# ACTR3B, Actin related protein 3B in Macaca mulatta

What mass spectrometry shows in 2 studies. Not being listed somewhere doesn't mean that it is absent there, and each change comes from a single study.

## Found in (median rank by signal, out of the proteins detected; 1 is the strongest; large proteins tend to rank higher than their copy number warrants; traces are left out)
- frontal pole; #490 of 6000 (1 study)
- superior temporal gyrus; #540 of 6000 (1 study)
- supramarginal gyrus; #580 of 6200 (1 study)
- hypothalamus; #880 of 6100 (1 study)
- pituitary gland; #1000 of 7200 (1 study)
- hippocampus; #1100 of 5800 (1 study)
- entorhinal cortex; #640 of 1300 (1 study)
- adrenal gland; #1700 of 7100 (1 study)